# Homo sapiens Rab GTPase-activating protein 1-like (RABGAP1L) (entries 1 to 209 of 418)

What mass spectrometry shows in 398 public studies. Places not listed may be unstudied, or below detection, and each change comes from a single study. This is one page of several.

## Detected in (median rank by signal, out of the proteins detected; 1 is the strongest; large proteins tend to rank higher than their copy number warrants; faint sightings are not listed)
- germinal vesicle oocytes: no. 840 of 6000 (1 study)
- RC-K8 cells: no. 960 of 7800 (1 study)
- B cells: no. 770 of 4900 (2 studies, 620 to 920)
- THP-1 macrophages (Homo sapiens with Vaccinia virus): no. 1100 of 7200 (1 study)
- adrenal gland: no. 1100 of 6300 (1 study)
- right atrium: no. 1000 of 5200 (2 studies, 660 to 1400)
- lymphoblastoid cells: no. 910 of 3600 (2 studies, 630 to 1200)
- JJN-3 cells: no. 1400 of 8400 (1 study)
- NCI-H929 cells: no. 1400 of 8500 (1 study)
- OCI-Ly1 cells: no. 1600 of 7900 (1 study)
- left atrium: no. 1300 of 5300 (1 study)
- iPSC-derived retinal pigment epithelium: no. 1500 of 7600 (1 study)
- VCaP cells: no. 1600 of 7100 (1 study)
- KURAMOCHI cells: no. 1500 of 5100 (1 study)
- right atrial appendage: no. 1400 of 3900 (1 study)
- prefrontal cortex: no. 2000 of 8500 (1 study)
- lymphoma cell lines: no. 2100 of 9100 (1 study)
- blood platelets: no. 1400 of 4100 (1 study)
- iPSC-derived astrocytes: no. 1800 of 6100 (2 studies, 1500 to 2100)
- Hs 578T cells: no. 1700 of 5800 (1 study)
- BT-549 cells: no. 2000 of 7200 (2 studies, 1800 to 2100)
- HMy2.C1R cells: no. 2100 of 7700 (1 study)
- proximal tubular epithelial cells: no. 1900 of 6400 (1 study)
- THP-1 macrophages: no. 1800 of 5200 (8 studies, middle half 1500 to 2600)
- blastocyst: no. 2000 of 5800 (1 study)
- stem cell-derived cardiomyocyte aggregates: no. 1600 of 4000 (1 study)
- pelvis: no. 1900 of 5400 (1 study)
- SeAx cells: no. 1600 of 3500 (1 study)
- bone marrow reticulocytes: no. 1100 of 1700 (1 study)
- blood: no. 1600 of 3400 (1 study)
- retinal pigment epithelium: no. 2300 of 7100 (1 study)
- left atrial appendage: no. 1300 of 2200 (1 study)
- RPMI-8226 cells: no. 2200 of 6200 (2 studies, 1600 to 2700)
- heart left ventricle: no. 2000 of 5500 (3 studies, 680 to 2600)
- TEX cells: no. 2300 of 6800 (1 study)
- left ventricle: no. 2000 of 5000 (5 studies, 1700 to 2200)
- coronary artery smooth muscle cells: no. 1800 of 4000 (1 study)
- vertebra bone marrow: no. 2100 of 5400 (1 study)
- OPM-2 cells: no. 2700 of 8100 (1 study)
- LP-1 cells: no. 2700 of 8100 (1 study)
- osteosarcoma cells: no. 2500 of 7100 (1 study)
- interventricular septum: no. 2300 of 5400 (1 study)
- NIH:OVCAR-3 cells: no. 2200 of 4900 (1 study)
- urinary bladder: no. 2100 of 4600 (1 study)
- bone marrow plasma cells: no. 2400 of 5900 (1 study)
- fibroblasts: no. 2700 of 7300 (1 study)
- urothelial cells: no. 2700 of 7500 (1 study)
- fibroblasts (Homo sapiens with Murine respirovirus): no. 2700 of 7300 (1 study)
- skull bone marrow: no. 2100 of 4300 (1 study)
- urothelial cells (Homo sapiens with BK polyomavirus): no. 2800 of 7500 (1 study)
- SK-OV-3 cells: no. 2200 of 4900 (1 study)
- cultured breast cell line: no. 2700 of 6900 (1 study)
- NALM-6 cells: no. 2900 of 8100 (1 study)
- pelvis bone marrow: no. 2400 of 5500 (1 study)
- hippocampus: no. 2100 of 4100 (1 study)
- vertebra: no. 2500 of 5700 (1 study)
- osteoblasts: no. 2800 of 7100 (1 study)
- myocardium: no. 1800 of 2800 (1 study)
- KBM-7 cells: no. 2900 of 7500 (1 study)
- bone marrow mesenchymal stem cells: no. 2800 of 7100 (1 study)
- kidney tubular epithelial cells: no. 3200 of 9200 (1 study)
- CD4+CCR6+ T cells: no. 2400 of 5000 (1 study)
- left ventricle myocardium: no. 1700 of 2700 (1 study)
- peripheral blood mononuclear cells: no. 2600 of 6100 (4 studies, 2500 to 3700)
- skull: no. 2200 of 4200 (2 studies, 1600 to 2700)
- PANC-1 cells: no. 3000 of 7800 (3 studies, 2800 to 3000)
- THP-1 cells: no. 2500 of 5500 (12 studies, middle half 2000 to 3400)
- NLF cells: no. 2100 of 3600 (1 study)
- MFM223 and MDA-MB-231 cells: no. 2900 of 6900 (1 study)
- iPSC-derived cortical neurons: no. 2400 of 4600 (1 study)
- KCNR cells: no. 3300 of 8700 (1 study)
- mesangial cells: no. 2900 of 6800 (1 study)
- OCI-AML2 cells: no. 2500 of 5200 (2 studies, 1400 to 3600)
- SNU-C5 cells (Homo sapiens with Escherichia coli): no. 3400 of 9100 (1 study)
- peripheral blood AML blasts: no. 2600 of 5500 (1 study)
- MM.1S cells: no. 2700 of 5900 (5 studies, 1600 to 4000)
- HepG2 cells: no. 3200 of 8200 (4 studies, 1600 to 5600)
- heart: no. 2400 of 4300 (2 studies, 2300 to 2400)
- HFFF-TERT fibroblasts (Homo sapiens with human cytomegalovirus): no. 3100 of 7300 (1 study)
- chronic lymphocytic leukemia cells: no. 2100 of 3400 (2 studies, 2000 to 2200)
- iPSC-derived dopaminergic neurons: no. 3400 of 8800 (1 study)
- CD34+ hematopoietic stem/progenitor cells: no. 3000 of 7000 (1 study)
- THP-1 cells (Homo sapiens with Semliki Forest virus): no. 2600 of 4900 (1 study)
- SNU-C5 cells: no. 3300 of 8000 (1 study)
- mature monocyte-derived dendritic cells: no. 2300 of 3800 (1 study)
- placenta barrier model: no. 3100 of 7000 (1 study)
- meninges: no. 2000 of 3100 (1 study)
- A549-ACE2 cells (Homo sapiens with Severe acute respiratory syndrome coronavirus 2): no. 2900 of 6300 (1 study)
- KM12L4a cells: no. 2800 of 5600 (1 study)
- SD-1 cells: no. 2800 of 5700 (1 study)
- MV4-11 cells: no. 3100 of 7000 (4 studies, 2700 to 3600)
- CD8+ CAR-T cells: no. 3000 of 6400 (1 study)
- renal proximal tubular epithelial cells (Homo sapiens with BK polyomavirus): no. 3200 of 7500 (1 study)
- 1BR3-hTERT cells: no. 3200 of 7400 (1 study)
- A549 cells (Homo sapiens with Simian adenovirus Y25 with Severe acute respiratory syndrome coronavirus 2): no. 3000 of 6400 (1 study)
- T cells: no. 2700 of 5300 (2 studies, 2600 to 2900)
- iPSC-derived neurons: no. 3400 of 8100 (3 studies, 3400 to 4900)
- SK-BR-3 cells: no. 2800 of 5600 (1 study)
- cortical organoids: no. 2900 of 6100 (1 study)
- ovarian tumor: no. 3600 of 8900 (1 study)
- Mast97 cells: no. 3500 of 8700 (1 study)
- renal proximal tubular epithelial cells: no. 3300 of 7500 (1 study)
- THP-1 cells (Homo sapiens with Mycobacterium marinum): no. 2100 of 3100 (1 study)
- T47D cells: no. 3000 of 6200 (2 studies, 2100 to 3900)
- NB1 cells: no. 3500 of 8300 (2 studies, 2900 to 4000)
- AsPC-1 cells: no. 3100 of 6700 (1 study)
- SaOS-2 cells: no. 3200 of 7000 (1 study)
- cancer-associated fibroblasts: no. 3100 of 6400 (1 study)
- mesenchymal stem cells: no. 3300 of 7500 (1 study)
- pleura: no. 2900 of 5500 (1 study)
- jejunal enterocytes: no. 3000 of 6200 (1 study)
- OCI-AML5 cells: no. 3000 of 5900 (1 study)
- 2-cell embryo: no. 3000 of 6100 (1 study)
- A549-ACE2 cells: no. 3100 of 6300 (1 study)
- ovarian clear cell carcinoma cells: no. 3100 of 6100 (1 study)
- hippocampal graft (Homo sapiens with Mus musculus): no. 3500 of 7600 (1 study)
- tonsil: no. 2800 of 5000 (1 study)
- cerebral cortex: no. 3100 of 6100 (2 studies, 2700 to 3600)
- monocyte-derived mature dendritic cells (Homo sapiens with Human alphaherpesvirus 2): no. 2500 of 3900 (1 study)
- memory T cells: no. 3000 of 5500 (1 study)
- embryonic stem cells: no. 3900 of 9300 (2 studies, 2600 to 5200)
- K562 cells: no. 3500 of 7500 (10 studies, middle half 3200 to 4400)
- T-ALL cells: no. 3500 of 7500 (1 study)
- U937 cells: no. 2800 of 4700 (2 studies, 1900 to 3700)
- CD4+ CAR-T cells: no. 2900 of 5100 (1 study)
- SCaBER cells: no. 3000 of 5400 (1 study)
- MAST109 cells: no. 3800 of 8700 (1 study)
- D283 Med cells: no. 4000 of 9600 (1 study)
- mature monocyte-derived dendritic cells (Homo sapiens with human herpesvirus 2): no. 2500 of 3800 (1 study)
- BeWo b30 cells: no. 2600 of 4000 (1 study)
- MRC-5 cells: no. 3200 of 5900 (1 study)
- Ramos cells: no. 3000 of 5400 (2 studies, 2600 to 3500)
- monocyte-derived mature dendritic cells: no. 2600 of 3900 (1 study)
- Mono-Mac-6 cells: no. 3200 of 6000 (1 study)
- Flp-In 293 cells: no. 3600 of 7700 (1 study)
- MRC-5 cells (Homo sapiens with Simian adenovirus Y25 with Severe acute respiratory syndrome coronavirus 2): no. 3200 of 5900 (1 study)
- giant cell tumor of bone cells: no. 3500 of 7000 (1 study)
- medulloblastoma tumor: no. 3800 of 8300 (1 study)
- MCF10A cells: no. 3600 of 7400 (3 studies, 1900 to 5200)
- mammary epithelial and breast cancer cell lines: no. 2800 of 4300 (1 study)
- HEL92.1.7 cells: no. 3200 of 5800 (1 study)
- induced neurons: no. 3700 of 7600 (3 studies, 2500 to 4700)
- Jurkat cells: no. 3500 of 6800 (11 studies, middle half 3100 to 4300)
- LS180 cells: no. 4400 of 11000 (1 study)
- OVCAR-3 cells: no. 4000 of 8700 (2 studies, 3800 to 4200)
- DAOY cells: no. 3600 of 7000 (1 study)
- KMS-34 cells: no. 2900 of 4700 (1 study)
- lung microvascular endothelial cells: no. 2900 of 4600 (1 study)
- cancer cell lines: no. 3600 of 6900 (2 studies, 3400 to 3800)
- OVSAHO cells: no. 3100 of 5000 (1 study)
- KG-1 cells: no. 3400 of 6000 (1 study)
- OVCAR-8 cells: no. 3400 of 6000 (1 study)
- foreskin fibroblasts: no. 3000 of 4800 (1 study)
- GSC456 glioblastoma stem cells: no. 3700 of 7000 (1 study)
- valve interstitial cells: no. 3800 of 7600 (1 study)
- Kasumi-1 cells: no. 2900 of 4500 (2 studies, 1700 to 4100)
- intestinal organoid monolayers (Homo sapiens with microbial community): no. 3500 of 6300 (1 study)
- trophoblast stem cells: no. 2900 of 4400 (1 study)
- MDA-MB-231 cells: no. 3800 of 7300 (8 studies, middle half 3400 to 4200)
- H1299 cells: no. 3800 of 7500 (2 studies, 3000 to 4600)
- KG-1a cells: no. 3400 of 6000 (1 study)
- esophagus: no. 3400 of 6000 (1 study)
- colorectal tumor: no. 4000 of 8000 (2 studies, 3400 to 4600)
- stem cell-derived cerebral organoids: no. 3300 of 5600 (1 study)
- SW480 cells: no. 3800 of 7200 (2 studies, 2900 to 4600)
- cultured cancer cells: no. 4100 of 8300 (1 study)
- testis: no. 3400 of 5700 (1 study)
- head and neck squamous cell carcinoma tumor: no. 4300 of 9200 (1 study)
- BT-20 cells: no. 4100 of 8100 (1 study)
- keratinocytes: no. 3200 of 4900 (1 study)
- MOLM-13 cells: no. 3900 of 7600 (2 studies, 3900 to 4000)
- BJ-5ta cells: no. 3600 of 6400 (1 study)
- T24 cells: no. 4000 of 7700 (2 studies, 2700 to 5300)
- breast tumor: no. 3700 of 6700 (1 study)
- HEK293T cells: no. 3800 of 7100 (20 studies, middle half 3200 to 4400)
- SH-SY5Y cells: no. 4000 of 7500 (11 studies, middle half 3500 to 4800)
- Burkitt lymphoma tumor: no. 3200 of 4900 (1 study)
- OCI-AML3 cells: no. 3300 of 5200 (2 studies, 2400 to 4200)
- cultured adipocytes: no. 3500 of 6000 (1 study)
- low-grade serous ovarian carcinoma cell lines: no. 3400 of 5500 (1 study)
- naive T cells: no. 3400 of 5400 (1 study)
- ME-1 cells: no. 3500 of 5800 (1 study)
- substantia nigra: no. 3300 of 5200 (1 study)
- pancreatic tumor: no. 4000 of 7600 (1 study)
- liver endothelial cells: no. 4200 of 8400 (1 study)
- HT-29 cells: no. 4400 of 9100 (3 studies, 4200 to 5900)
- U1 cells (Homo sapiens with Human immunodeficiency virus 1): no. 3700 of 6400 (1 study)
- myotubes: no. 3200 of 4800 (1 study)
- pancreatic cancer cells: no. 3700 of 6300 (1 study)
- Caco-2 cells (Homo sapiens with Severe acute respiratory syndrome coronavirus 2): no. 3300 of 5200 (1 study)
- cerebral organoids: no. 4100 of 7700 (2 studies, 3300 to 4800)
- HEK293 Flp-In cells: no. 4300 of 8400 (1 study)
- iPSC-derived neuronal cells: no. 4100 of 7600 (1 study)
- monocyte-derived macrophages: no. 3600 of 5900 (3 studies, 3500 to 4000)
- iPSC-derived cardiomyocytes: no. 3800 of 6400 (2 studies, 3100 to 4500)
- IGROV1 cells: no. 3400 of 5200 (1 study)
- A2780 cells: no. 3700 of 6100 (2 studies, 2700 to 4800)
- A-498 cells: no. 4100 of 7400 (1 study)
- Ishikawa cells: no. 3900 of 6800 (1 study)
- UT-7 cells: no. 3700 of 5900 (1 study)
- lung endothelial cells: no. 4400 of 8500 (1 study)
- MDA-MB-468 cells: no. 4400 of 8200 (2 studies, 3700 to 5000)
- prostate cancer cells: no. 4700 of 9600 (1 study)
- white matter: no. 4000 of 6900 (1 study)
- kidney: no. 3900 of 6400 (1 study)
- blood outgrowth endothelial cells: no. 4400 of 8300 (1 study)
- aortic endothelial cells: no. 4500 of 8600 (1 study)
- SET-2 cells: no. 3700 of 5900 (1 study)
- iPSC-derived neural cells: no. 4400 of 8300 (1 study)